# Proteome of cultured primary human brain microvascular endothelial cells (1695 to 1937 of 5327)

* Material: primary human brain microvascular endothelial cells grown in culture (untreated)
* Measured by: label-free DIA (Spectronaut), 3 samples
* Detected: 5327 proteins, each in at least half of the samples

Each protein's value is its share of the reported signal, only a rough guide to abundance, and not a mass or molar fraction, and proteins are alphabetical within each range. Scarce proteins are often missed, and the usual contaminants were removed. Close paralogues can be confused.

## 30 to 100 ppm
ATP-binding cassette sub-family F member 3 (ABCF3); Actin-binding LIM protein 1 (ABLIM1); Acyl-coenzyme A thioesterase 13 (ACOT13); Disintegrin and metalloproteinase domain-containing protein 15 (ADAM15); Adhesion G protein-coupled receptor L4 (ADGRL4); Afadin (AFDN); Agrin (AGRN); AH receptor-interacting protein (AIP); Aldo-keto reductase family 1 member C3 (AKR1C3); CD166 antigen (ALCAM); AMP deaminase 2 (AMPD2).
Amyloid beta precursor like protein 2 (APLP2); Apolipoprotein L2 (APOL2); RNA helicase aquarius (AQR); Arf-GAP with Rho-GAP domain, ANK repeat and PH domain-containing protein 3 (ARAP3); ADP-ribosylation factor-like protein 2 (ARL2); Ubiquitin-like-conjugating enzyme ATG3 (ATG3); Copper transport protein ATOX1 (ATOX1); Plasma membrane calcium-transporting ATPase 1 (ATP2B1); V-type proton ATPase subunit C 1 (ATP6V1C1); V-type proton ATPase subunit H (ATP6V1H); ATP synthase mitochondrial F1 complex assembly factor 1 (ATPAF1).
Cell death regulator Aven (AVEN); BAG family molecular chaperone regulator 2 (BAG2); Branched-chain-amino-acid aminotransferase, mitochondrial (BCAT2); Bcl-2-associated transcription factor 1 (BCLAF1); Breakpoint cluster region protein (BCR); Biglycan (BGN); Cytoplasmic tyrosine-protein kinase BMX (BMX); 3'(2'),5'-bisphosphate nucleotidase 1 (BPNT1); Calcium/calmodulin-dependent protein kinase type II subunit delta (CAMK2D); Caspase-3 (CASP3); Core-binding factor subunit beta (CBFB).
Carbonyl reductase [NADPH] 3 (CBR3); Cell division cycle and apoptosis regulator protein 1 (CCAR1); CD2-associated protein (CD2AP); Serine/threonine-protein kinase MRCK alpha (CDC42BPA); CUGBP Elav-like family member 1 (CELF1); CAP-Gly domain-containing linker protein 1 (CLIP1); ATP-dependent clpX-like chaperone, mitochondrial (CLPX); Carboxymethylenebutenolidase homolog (CMBL); Conserved oligomeric Golgi complex subunit 2 (COG2); COP9 signalosome complex subunit 5 (COPS5); Oxygen-dependent coproporphyrinogen-III oxidase, mitochondrial (CPOX).
Casein kinase II subunit alpha' (CSNK2A2); Casein kinase II subunit beta (CSNK2B); Cleavage stimulation factor subunit 1 (CSTF1); C-terminal-binding protein 2 (CTBP2); Lysosomal protective protein (CTSA); CYFIP-related Rac1 interactor B (CYRIB); Aspartate--tRNA ligase, mitochondrial (DARS2); L-xylulose reductase (DCXR); DNA fragmentation factor subunit alpha (DFFA); Dynein axonemal assembly factor 5 (DNAAF5); DnaJ homolog subfamily C member 8 (DNAJC8).
Deoxyribonuclease-2-alpha (DNASE2); DNA (cytosine-5)-methyltransferase 1 (DNMT1); Dipeptidyl peptidase 9 (DPP9); Protein C-mannosyl-transferase DPY19L1 (DPY19L1); Developmentally-regulated GTP-binding protein 2 (DRG2); Elongation factor-like GTPase 1 (EFL1); Translation initiation factor eIF2B subunit alpha (EIF2B1); Zinc phosphodiesterase ELAC protein 2 (ELAC2); ER membrane protein complex subunit 2 (EMC2); Protein enabled homolog (ENAH); Endonuclease domain-containing 1 protein (ENDOD1).
Band 4.1-like protein 2 (EPB41L2); Ephrin type-A receptor 2 (EPHA2); Epidermal growth factor receptor substrate 15-like 1 (EPS15L1); Exocyst complex component 5 (EXOC5); Protein FAM107B (FAM107B); FYVE, RhoGEF and PH domain-containing protein 5 (FGD5); Peptidyl-prolyl cis-trans isomerase FKBP2 (FKBP2); Peptidyl-prolyl cis-trans isomerase FKBP8 (FKBP8); N-acetylgalactosaminyltransferase 7 (GALNT7); Gamma-glutamyl hydrolase (GGH); GRB10-interacting GYF protein 2 (GIGYF2).
Gap junction alpha-1 protein (GJA1); Guanine nucleotide-binding protein G(i) subunit alpha-3 (GNAI3); Phospholipid hydroperoxide glutathione peroxidase GPX4 (GPX4); Growth factor receptor-bound protein 10 (GRB10); Glutamate-rich WD repeat-containing protein 1 (GRWD1); Gasdermin-E (GSDME); GTP-binding protein 4 (GTPBP4); Heme-binding protein 1 (HEBP1); Heterogeneous nuclear ribonucleoprotein L-like (HNRNPLL); Protein Hook homolog 3 (HOOK3); Hydroxysteroid dehydrogenase-like protein 2 (HSDL2).
Hyaluronidase-2 (HYAL2); Isocitrate dehydrogenase [NAD] subunit beta, mitochondrial (IDH3B); Protein Red (IK); 2-hydroxyacyl-CoA lyase 2 (ILVBL); Inositol monophosphatase 1 (IMPA1); Immunity-related GTPase family Q protein (IRGQ); Kinesin-like protein KIF2A (KIF2A); KIF-binding protein (KIFBP); Glutathione S-transferase LANCL1 (LANCL1); Lipopolysaccharide-responsive and beige-like anchor protein (LRBA); Alpha-2-macroglobulin receptor-associated protein (LRPAP1).
U6 snRNA-associated Sm-like protein LSm7 (LSM7); Latent-transforming growth factor beta-binding protein 2 (LTBP2); Putative RNA-binding protein Luc7-like 2 (LUC7L2); Acyl-protein thioesterase 2 (LYPLA2); Microtubule-associated protein RP/EB family member 2 (MAPRE2); Mitochondrial antiviral-signaling protein (MAVS); Matrix Gla protein (MGP); Interstitial collagenase (MMP1); 72 kDa type IV collagenase (MMP2); MMS19 nucleotide excision repair protein homolog (MMS19); MOB kinase activator 1A (MOB1A).
Large ribosomal subunit protein bL19m (MRPL19); Large ribosomal subunit protein mL38 (MRPL38); Large ribosomal subunit protein mL39 (MRPL39); Small ribosomal subunit protein mS22 (MRPS22); Small ribosomal subunit protein mS23 (MRPS23); Myotrophin (MTPN); Diphosphomevalonate decarboxylase (MVD); Myb-binding protein 1A (MYBBP1A); Condensin complex subunit 1 (NCAPD2); Protein NDRG1 (NDRG1); NADH dehydrogenase [ubiquinone] 1 alpha subcomplex subunit 2 (NDUFA2).
NADH dehydrogenase [ubiquinone] 1 beta subcomplex subunit 9 (NDUFB9); NADH dehydrogenase [ubiquinone] iron-sulfur protein 6, mitochondrial (NDUFS6); NADH dehydrogenase [ubiquinone] flavoprotein 2, mitochondrial (NDUFV2); Adaptin ear-binding coat-associated protein 2 (NECAP2); Serine/threonine-protein kinase Nek9 (NEK9); 28S rRNA (cytosine(4447)-C(5))-methyltransferase (NOP2); RNA-binding protein Nova-2 (NOVA2); NPC intracellular cholesterol transporter 1 (NPC1); Nardilysin (NRDC); Protein numb homolog (NUMB); Nuclear pore complex protein Nup153 (NUP153).
Nuclear pore complex protein Nup88 (NUP88); Dynamin-like GTPase OPA1, mitochondrial (OPA1); Serine/threonine-protein kinase OSR1 (OXSR1); Prolyl 4-hydroxylase subunit alpha-2 (P4HA2); Protein PBDC1 (PBDC1); Sister chromatid cohesion protein PDS5 homolog A (PDS5A); Pyridoxal-dependent decarboxylase domain-containing protein 1 (PDXDC1); Proline-, glutamic acid- and leucine-rich protein 1 (PELP1); Peroxisomal membrane protein 11B (PEX11B); Peptidyl-prolyl cis-trans isomerase NIMA-interacting 1 (PIN1); Patatin-like phospholipase domain-containing protein 6 (PNPLA6).
Protein O-glucosyltransferase 3 (POGLUT3); Polymerase delta-interacting protein 2 (POLDIP2); Polymerase delta-interacting protein 3 (POLDIP3); RelA-associated inhibitor (PPP1R13L); Protein phosphatase 3 catalytic subunit alpha (PPP3CA); Serine/threonine-protein phosphatase 4 catalytic subunit (PPP4C); Serine/threonine-protein phosphatase 6 catalytic subunit (PPP6C); Palmitoyl-protein thioesterase 1 (PPT1); 5'-AMP-activated protein kinase catalytic subunit alpha-1 (PRKAA1); U4/U6 small nuclear ribonucleoprotein Prp31 (PRPF31); Pre-mRNA-processing factor 40 homolog A (PRPF40A).
Phosphoribosyl pyrophosphate synthase-associated protein 2 (PRPSAP2); Protein PRRC2C (PRRC2C); Proteasome subunit beta type-8 (PSMB8); Proteasome assembly chaperone 2 (PSMG2); Peptidyl-tRNA hydrolase 2, mitochondrial (PTRH2); Pseudouridylate synthase 7 homolog (PUS7); Dihydropteridine reductase (QDPR); Ras-related protein Rab-21 (RAB21); Rab3 GTPase-activating protein non-catalytic subunit (RAB3GAP2); Ras-related protein Rab-8B (RAB8B); Rab GTPase-binding effector protein 2 (RABEP2).
DNA repair protein RAD50 (RAD50); Ran-binding protein 3 (RANBP3); Oligoribonuclease, mitochondrial (REXO2); Rho-related GTP-binding protein RhoB (RHOB); Rho family-interacting cell polarization regulator 1 (RIPOR1); Regulation of nuclear pre-mRNA domain-containing protein 1B (RPRD1B); Small ribosomal subunit protein eS4, Y isoform 1 (RPS4Y1); Ribosomal protein S6 kinase alpha-3 (RPS6KA3); Ras-related GTP-binding protein A (RRAGA); RUN and FYVE domain-containing protein 1 (RUFY1); Phosphatidylinositol-3-phosphatase SAC1 (SACM1L).
SUMO-activating enzyme subunit 1 (SAE1); Serine--tRNA ligase, mitochondrial (SARS2); Scavenger receptor class B member 1 (SCARB1); N-terminal kinase-like protein (SCYL1); Splicing factor 3B subunit 6 (SF3B6); SHC-transforming protein 1 (SHC1); Neutral amino acid transporter B(0) (SLC1A5); Tricarboxylate transport protein, mitochondrial (SLC25A1); Mitochondrial glutamate carrier 1 (SLC25A22); Equilibrative nucleoside transporter 1 (SLC29A1); Choline transporter-like protein 2 (SLC44A2).
Schlafen family member 11 (SLFN11); Structural maintenance of chromosomes protein 4 (SMC4); Sorting nexin-9 (SNX9); Sepiapterin reductase (SPR); Serine/arginine-rich splicing factor 10 (SRSF10); Signal transducer and activator of transcription 6 (STAT6); Striatin (STRN); Syntaxin-binding protein 1 (STXBP1); SUN domain-containing protein 1 (SUN1); Transcription elongation factor SPT6 (SUPT6H); Symplekin (SYMPK).
Synaptogyrin-2 (SYNGR2); Protein TANC1 (TANC1); TBC1 domain family member 15 (TBC1D15); Very-long-chain enoyl-CoA reductase (TECR); Angiopoietin-1 receptor (TEK); Testin (TES); Transcription factor A, mitochondrial (TFAM); THO complex subunit 1 (THOC1); Mitochondrial import inner membrane translocase subunit TIM50 (TIMM50); TIP41-like protein (TIPRL); Calcium load-activated calcium channel (TMCO1).
Transmembrane protein 106B (TMEM106B); Transmembrane protein 214 (TMEM214); Target of Myb1 membrane trafficking protein (TOM1); Mitochondrial import receptor subunit TOM40 homolog (TOMM40); Trafficking protein particle complex subunit 3 (TRAPPC3); Thyroid receptor-interacting protein 6 (TRIP6); Elongation factor Ts, mitochondrial (TSFM); Tumor susceptibility gene 101 protein (TSG101); TSTA3; Protein tweety homolog 3 (TTYH3); Tubulin gamma-1 chain (TUBG1).
Gamma-tubulin complex component 2 (TUBGCP2); U2 snRNP-associated SURP motif-containing protein (U2SURP); UBX domain-containing protein 1 (UBXN1); UBX domain-containing protein 4 (UBXN4); Ubiquitin carboxyl-terminal hydrolase isozyme L3 (UCHL3); Ubiquitin-fold modifier 1 (UFM1); Cytochrome b-c1 complex subunit 7 (UQCRB); Cytochrome b-c1 complex subunit 6, mitochondrial (UQCRH); Cytochrome b-c1 complex subunit 8 (UQCRQ); Ubiquitin carboxyl-terminal hydrolase 10 (USP10); Prefoldin subunit 3 (VBP1).
WASH complex subunit 2C (WASHC2C); WASH complex subunit 4 (WASHC4); WW domain-binding protein 2 (WBP2); WD repeat and FYVE domain-containing protein 1 (WDFY1); WD repeat-containing protein 18 (WDR18); WD repeat-containing protein 82 (WDR82); Exportin-7 (XPO7); 5'-3' exoribonuclease 1 (XRN1); YTH domain-containing family protein 2 (YTHDF2); YTH domain-containing family protein 3 (YTHDF3); BUB3-interacting and GLEBS motif-containing protein ZNF207 (ZNF207).
Zinc finger Ran-binding domain-containing protein 2 (ZRANB2).